PAP25 (Purple acid phosphatase), Glycine max

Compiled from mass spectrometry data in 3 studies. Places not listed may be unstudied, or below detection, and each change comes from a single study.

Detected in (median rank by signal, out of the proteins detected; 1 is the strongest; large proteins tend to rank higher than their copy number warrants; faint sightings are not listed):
leaf — no. 350 of 1400 (2 studies, 190 to 510)
leaf (Glycine max with Tetranychus urticae) — no. 350 of 840 (1 study)
root — no. 2600 of 5500 (1 study)

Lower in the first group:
Tetranychus urticae infestation (21 days) vs not infested, in leaves of soybean plants (Glycine max): 2.2-fold (n=3)